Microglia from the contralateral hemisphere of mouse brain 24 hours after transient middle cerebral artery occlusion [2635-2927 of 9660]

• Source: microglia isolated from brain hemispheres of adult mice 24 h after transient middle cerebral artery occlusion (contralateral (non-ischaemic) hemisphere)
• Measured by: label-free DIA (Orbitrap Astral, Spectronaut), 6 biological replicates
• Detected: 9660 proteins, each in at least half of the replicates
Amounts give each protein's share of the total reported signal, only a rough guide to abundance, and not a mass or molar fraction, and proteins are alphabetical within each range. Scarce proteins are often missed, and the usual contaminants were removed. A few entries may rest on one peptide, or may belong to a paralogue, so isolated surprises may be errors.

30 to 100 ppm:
• Abcg2 (Broad substrate specificity ATP-binding cassette transporter ABCG2)
• Acap2 (Arf-GAP with coiled-coil, ANK repeat and PH domain-containing protein 2)
• Acot2 (Acyl-coenzyme A thioesterase 2, mitochondrial)
• Acsl5 (Long-chain-fatty-acid--CoA ligase 5)
• Acss2 (Acetyl-coenzyme A synthetase, cytoplasmic)
• Actr1b (Beta-centractin)
• Acyp2 (Acylphosphatase-2)
• Adcy6 (Adenylate cyclase type 6)
• Agk (Acylglycerol kinase, mitochondrial)
• Aip (AH receptor-interacting protein)
• Akap8l (A-kinase anchor protein 8-like)
• Alad (Delta-aminolevulinic acid dehydratase)
• Alg6 (Dolichyl pyrophosphate Man9GlcNAc2 alpha-1,3-glucosyltransferase)
• Ankfy1 (Rabankyrin-5)
• Ankib1 (Ankyrin repeat and IBR domain-containing protein 1)
• Apobr (Apolipoprotein B receptor)
• App (Amyloid-beta precursor protein)
• Arap3 (Arf-GAP with Rho-GAP domain, ANK repeat and PH domain-containing protein 3)
• Arfip1 (Arfaptin-1)
• Arhgap17 (Rho GTPase-activating protein 17)
• Armc10 (Armadillo repeat-containing protein 10)
• Arsg (Arylsulfatase G)
• Atp11c (Phospholipid-transporting ATPase 11C)
• Bag3 (BAG family molecular chaperone regulator 3)
• Bcas2 (Pre-mRNA-splicing factor SPF27)
• Brd1 (Bromodomain-containing protein 1)
• Btf3 (Transcription factor BTF3)
• Cab39 (Calcium-binding protein 39)
• Casp3 (Caspase-3)
• Cbfb (Core-binding factor subunit beta)
• Ccdc18 (Coiled-coil domain-containing protein 18)
• Ccz1 (Vacuolar fusion protein CCZ1 homolog)
• Cd151 (CD151 antigen)
• Cd2ap (CD2-associated protein)
• Cd2bp2 (CD2 antigen cytoplasmic tail-binding protein 2)
• Cd47 (Leukocyte surface antigen CD47)
• Cdc37l1 (Hsp90 co-chaperone Cdc37-like 1)
• Cdk2ap1 (Cyclin-dependent kinase 2-associated protein 1)
• Cdk6 (Cyclin-dependent kinase 6)
• Cdkn1b (Cyclin-dependent kinase inhibitor 1B)
• Ceacam1 (Cell adhesion molecule CEACAM1)
• Cep295 (Centrosomal protein of 295 kDa)
• Chuk (Inhibitor of nuclear factor kappa-B kinase subunit alpha)
• Clcn5 (H(+)/Cl(-) exchange transporter 5)
• Cldn5 (Claudin-5)
• Clec10a (C-type lectin domain family 10 member A)
• Clpx (ATP-dependent clpX-like chaperone, mitochondrial)
• Cmtm6 (CKLF-like MARVEL transmembrane domain-containing protein 6)
• Col1a1 (Collagen alpha-1(I) chain)
• Colgalt1 (Procollagen galactosyltransferase 1)
• Commd1 (COMM domain-containing protein 1)
• Commd6 (COMM domain-containing protein 6)
• Commd9 (COMM domain-containing protein 9)
• Crmp1 (Dihydropyrimidinase-related protein 1)
• Cryab (Alpha-crystallin B chain)
• Crym (Ketimine reductase mu-crystallin)
• Ctnnb1 (Catenin beta-1)
• Cwf19l1 (CWF19-like protein 1)
• Cyp2d11 (Cytochrome P450 2D11)
• Cyp4f14 (Leukotriene-B4 omega-hydroxylase 3)
• Dcaf7 (DDB1- and CUL4-associated factor 7)
• Ddx46 (Probable ATP-dependent RNA helicase DDX46)
• Ddx55 (ATP-dependent RNA helicase DDX55)
• Ddx6 (Probable ATP-dependent RNA helicase DDX6)
• Dennd1c (DENN domain-containing protein 1C)
• Dnajc5 (DnaJ homolog subfamily C member 5)
• Dnase2 (Deoxyribonuclease-2-alpha)
• Dock4 (Dedicator of cytokinesis protein 4)
• Dok1 (Docking protein 1)
• Dph2 (2-(3-amino-3-carboxypropyl)histidine synthase subunit 2)
• Dpyd (Dihydropyrimidine dehydrogenase [NADP(+)])
• Drap1 (Dr1-associated corepressor)
• Dzank1 (Double zinc ribbon and ankyrin repeat-containing protein 1)
• Efr3b (Protein EFR3 homolog B)
• Eif2s3x (Eukaryotic translation initiation factor 2 subunit 3, X-linked)
• Eno2 (Gamma-enolase)
• Enoph1 (Enolase-phosphatase E1)
• Exoc2 (Exocyst complex component 2)
• Ext2 (Exostosin-2)
• Faf1 (FAS-associated factor 1)
• FAM120A (Constitutive coactivator of PPAR-gamma-like protein 1)
• Farsa (Phenylalanine--tRNA ligase alpha subunit)
• Fdps (Farnesyl pyrophosphate synthase)
• Fhip1a (FHF complex subunit HOOK-interacting protein 1A)
• Fhit (Bis(5'-adenosyl)-triphosphatase)
• Fkbp15 (FK506-binding protein 15)
• Fxyd5 (FXYD domain-containing ion transport regulator 5)
• Gabra1 (Gamma-aminobutyric acid receptor subunit alpha-1)
• Gabrb2 (Gamma-aminobutyric acid receptor subunit beta-2)
• Gadl1 (Acidic amino acid decarboxylase GADL1)
• Gapvd1 (GTPase-activating protein and VPS9 domain-containing protein 1)
• Gart (Trifunctional purine biosynthetic protein adenosine-3)
• Gcc2 (GRIP and coiled-coil domain-containing protein 2)
• Gcsh (Glycine cleavage system H protein, mitochondrial)
• Gda (Guanine deaminase)
• Gde1 (Glycerophosphodiester phosphodiesterase 1)
• Gga1 (ADP-ribosylation factor-binding protein GGA1)
• Ggh (Gamma-glutamyl hydrolase)
• Git1 (ARF GTPase-activating protein GIT1)
• Git2 (ARF GTPase-activating protein GIT2)
• Glrx (Glutaredoxin-1)
• Gmppb (Mannose-1-phosphate guanylyltransferase catalytic subunit beta)
• Gna11 (Guanine nucleotide-binding protein subunit alpha-11)
• Gng11 (Guanine nucleotide-binding protein G(I)/G(S)/G(O) subunit gamma-11)
• Gngt2 (Guanine nucleotide-binding protein G(I)/G(S)/G(O) subunit gamma-T2)
• Golm2 (Protein GOLM2)
• Gpld1 (Phosphatidylinositol-glycan-specific phospholipase D)
• Gsk3b (Glycogen synthase kinase-3 beta)
• Gtf3c4 (General transcription factor 3C polypeptide 4)
• Hagh (Hydroxyacylglutathione hydrolase, mitochondrial)
• Hcfc2 (Host cell factor 2)
• Hdac2 (Histone deacetylase 2)
• Hook2 (Protein Hook homolog 2)
• Hpcal1 (Hippocalcin-like protein 1)
• Hsdl2 (Hydroxysteroid dehydrogenase-like protein 2)
• Hspa14 (Heat shock 70 kDa protein 14)
• Hspa1b (Heat shock 70 kDa protein 1B)
• Hus1 (Checkpoint protein HUS1)
• Ifi204 (Interferon-activable protein 204)
• Il6st (Interleukin-6 receptor subunit beta)
• Ino80b (INO80 complex subunit B)
• Inpp4a (Inositol polyphosphate-4-phosphatase type I A)
• Ints7 (Integrator complex subunit 7)
• Irf5 (Interferon regulatory factor 5)
• Irgm1 (Immunity-related GTPase family M protein 1)
• Itpr2 (Inositol 1,4,5-trisphosphate-gated calcium channel ITPR2)
• Jmjd1c (Probable JmjC domain-containing histone demethylation protein 2C)
• Kcna5 (Potassium voltage-gated channel subfamily A member 5)
• Kif2a (Kinesin-like protein KIF2A)
• Klhl6 (Kelch-like protein 6)
• Lancl1 (Glutathione S-transferase LANCL1)
• Lims2 (LIM and senescent cell antigen-like-containing domain protein 2)
• Luc7l3 (Luc7-like protein 3)
• Mafg (Transcription factor MafG)
• Man2c1 (Alpha-mannosidase 2C1)
• Map1b (Microtubule-associated protein 1B)
• Map1s (Microtubule-associated protein 1S)
• Mapkapk2 (MAP kinase-activated protein kinase 2)
• Mcrip1 (Mapk-regulated corepressor-interacting protein 1)
• Mdh1b (Putative malate dehydrogenase 1B)
• Mdm1 (Nuclear protein MDM1)
• Mecr (Enoyl-[acyl-carrier-protein] reductase, mitochondrial)
• Med18 (Mediator of RNA polymerase II transcription subunit 18)
• Mertk (Tyrosine-protein kinase Mer)
• Mmaa (Methylmalonic aciduria type A homolog, mitochondrial)
• Mphosph6 (M-phase phosphoprotein 6)
• Mpi (Mannose-6-phosphate isomerase)
• Mrpl54 (Large ribosomal subunit protein mL54)
• Mrps27 (Small ribosomal subunit protein mS27)
• Msi2 (RNA-binding protein Musashi homolog 2)
• mt-Co3 (Cytochrome c oxidase subunit 3)
• Mtmr2 (Phosphatidylinositol-3,5-bisphosphate 3-phosphatase MTMR2)
• Mtr (Methionine synthase)
• Myo5a (Unconventional myosin-Va)
• Myof (Myoferlin)
• Nagk (N-acetyl-D-glucosamine kinase)
• Ndufaf3 (NADH dehydrogenase [ubiquinone] 1 alpha subcomplex assembly factor 3)
• Nenf (Neudesin)
• Nfrkb (Nuclear factor related to kappa-B-binding protein)
• Nr2c2ap (Nuclear receptor 2C2-associated protein)
• Ntm (Neurotrimin)
• Nudcd2 (NudC domain-containing protein 2)
• Nudt2 (Bis(5'-nucleosyl)-tetraphosphatase [asymmetrical])
• Nudt5 (ADP-sugar pyrophosphatase)
• Nup133 (Nuclear pore complex protein Nup133)
• Nup214 (Nuclear pore complex protein Nup214)
• Nup54 (Nuclear pore complex protein Nup54)
• Nxf1 (Nuclear RNA export factor 1)
• Os9 (Protein OS-9)
• P01864 (Ig gamma-2A chain C region secreted form)
• P2rx7 (P2X purinoceptor 7)
• P4ha1 (Prolyl 4-hydroxylase subunit alpha-1)
• Palmd (Palmdelphin)
• Pals2 (Protein PALS2)
• Parp14 (Protein mono-ADP-ribosyltransferase PARP14)
• Pbdc1 (Protein PBDC1)
• Pcyt1a (Choline-phosphate cytidylyltransferase A)
• Pdk1 ([Pyruvate dehydrogenase (acetyl-transferring)] kinase isozyme 1, mitochondrial)
• Pfdn1 (Prefoldin subunit 1)
• Pfkm (ATP-dependent 6-phosphofructokinase, muscle type)
• Phf11 (PHD finger protein 11)
• Pigs (GPI-anchor transamidase component PIGS)
• Pik3r5 (Phosphoinositide 3-kinase regulatory subunit 5)
• Pithd1 (PITH domain-containing protein 1)
• Plgrkt (Plasminogen receptor (KT))
• Plin3 (Perilipin-3)
• Pmpca (Mitochondrial-processing peptidase subunit alpha)
• Pnpo (Pyridoxine-5'-phosphate oxidase)
• Polr2g (DNA-directed RNA polymerase II subunit RPB7)
• Ppm1f (Protein phosphatase 1F)
• Ppp1r18 (Phostensin)
• Ppp1r1b (Protein phosphatase 1 regulatory subunit 1B)
• Ppp6r1 (Serine/threonine-protein phosphatase 6 regulatory subunit 1)
• Prorsd1 (Prolyl-tRNA synthetase associated domain-containing protein 1)
• Prpf31 (U4/U6 small nuclear ribonucleoprotein Prp31)
• Psme3ip1 (PSME3-interacting protein)
• Pycr3 (Pyrroline-5-carboxylate reductase 3)
• Q8C3W1 (Uncharacterized protein C1orf198 homolog)
• Rab39a (Ras-related protein Rab-39A)
• Rab3gap2 (Rab3 GTPase-activating protein non-catalytic subunit)
• Rab6b (Ras-related protein Rab-6B)
• Rbm27 (RNA-binding protein 27)
• Rbm4 (RNA-binding protein 4)
• Rcn1 (Reticulocalbin-1)
• Reep2 (Receptor expression-enhancing protein 2)
• Rexo2 (Oligoribonuclease, mitochondrial)
• Rfxank (DNA-binding protein RFXANK)
• Rhob (Rho-related GTP-binding protein RhoB)
• Rilpl1 (RILP-like protein 1)
• Rnase4 (Ribonuclease 4)
• Rnpc3 (RNA-binding region-containing protein 3)
• Rpa1 (Replication protein A 70 kDa DNA-binding subunit)
• Rpl32 (Large ribosomal subunit protein eL32)
• Rps8 (Small ribosomal subunit protein eS8)
• Rras (Ras-related protein R-Ras)
• RtcA (RNA 3'-terminal phosphate cyclase)
• Safb2 (Scaffold attachment factor B2)
• Sar1a (Small COPII coat GTPase SAR1A)
• Satl1 (Spermidine/spermine N(1)-acetyltransferase-like protein 1)
• Scaf4 (SR-related and CTD-associated factor 4)
• Scamp5 (Secretory carrier-associated membrane protein 5)
• Scly (Selenocysteine lyase)
• Sdhc (Succinate dehydrogenase cytochrome b560 subunit, mitochondrial)
• Sel1l (Protein sel-1 homolog 1)
• Serpinb1a (Leukocyte elastase inhibitor A)
• Setd1a (Histone-lysine N-methyltransferase SETD1A)
• Siglec12 (Sialic acid-binding Ig-like lectin 12)
• Slc25a33 (Solute carrier family 25 member 33)
• Slc7a5 (Large neutral amino acids transporter small subunit 1)
• Sltm (SAFB-like transcription modulator)
• Smad2 (Mothers against decapentaplegic homolog 2)
• Smarcd2 (SWI/SNF-related matrix-associated actin-dependent regulator of chromatin subfamily D member 2)
• Smpdl3a (Cyclic GMP-AMP phosphodiesterase SMPDL3A)
• Snap23 (Synaptosomal-associated protein 23)
• Snap91 (Clathrin coat assembly protein AP180)
• Snn (Stannin)
• Snupn (Snurportin-1)
• Snx16 (Sorting nexin-16)
• Snx27 (Sorting nexin-27)
• Sorcs2 (VPS10 domain-containing receptor SorCS2)
• Sp3 (Transcription factor Sp3)
• Spp2 (Secreted phosphoprotein 24)
• Ssr3 (Translocon-associated protein subunit gamma)
• Sst (Somatostatin)
• Stat3 (Signal transducer and activator of transcription 3)
• Steep1 (STING ER exit protein)
• Stn1 (CST complex subunit STN1)
• Stx17 (Syntaxin-17)
• Stx1a (Syntaxin-1A)
• Sulf1 (Extracellular sulfatase Sulf-1)
• Syap1 (Synapse-associated protein 1)
• Tapbp (Tapasin)
• Tbc1d8 (TBC1 domain family member 8)
• Tbcd (Tubulin-specific chaperone D)
• Tbxas1 (Thromboxane-A synthase)
• Tex264 (Testis-expressed protein 264 homolog)
• Themis (Protein THEMIS)
• Thoc1 (THO complex subunit 1)
• Thyn1 (Thymocyte nuclear protein 1)
• Timm10 (Mitochondrial import inner membrane translocase subunit Tim10)
• Tjp3 (Tight junction protein ZO-3)
• Tmco1 (Calcium load-activated calcium channel)
• Tmem141 (Transmembrane protein 141)
• Tmem161b (Transmembrane protein 161B)
• Tmem9 (Proton-transporting V-type ATPase complex assembly regulator TMEM9)
• Tmem9b (Transmembrane protein 9B)
• Tnfaip8 (Tumor necrosis factor alpha-induced protein 8)
• Tnpo3 (Transportin-3)
• Tp53bp2 (Apoptosis-stimulating of p53 protein 2)
• Trir (Telomerase RNA component interacting RNase)
• Trps1 (Zinc finger transcription factor Trps1)
• Ttc33 (Tetratricopeptide repeat protein 33)
• Tubb4a (Tubulin beta-4A chain)
• Txnrd1 (Thioredoxin reductase 1, cytoplasmic)
• Ubr5 (E3 ubiquitin-protein ligase UBR5)
• Uchl5 (Ubiquitin carboxyl-terminal hydrolase isozyme L5)
• Usf1 (Upstream stimulatory factor 1)
• Usp4 (Ubiquitin carboxyl-terminal hydrolase 4)
• Usp54 (Ubiquitin carboxyl-terminal hydrolase 54)
• Usp9x (Ubiquitin carboxyl-terminal hydrolase 9X)
• Vps13c (Intermembrane lipid transfer protein VPS13C)
• Vps36 (Vacuolar protein-sorting-associated protein 36)
• Washc2 (WASH complex subunit 2)
• Wdr12 (Ribosome biogenesis protein WDR12)
• Wdr33 (pre-mRNA 3' end processing protein WDR33)
• Wdr82 (WD repeat-containing protein 82)
• Wwc2 (Protein WWC2)
• Xpo4 (Exportin-4)
• Ylpm1 (YLP motif-containing protein 1)
• Zc3h10 (Zinc finger CCCH domain-containing protein 10)
• Zftraf1 (Zinc finger TRAF-type-containing protein 1)
• Zmpste24 (CAAX prenyl protease 1 homolog)
• Znf512 (Zinc finger protein 512)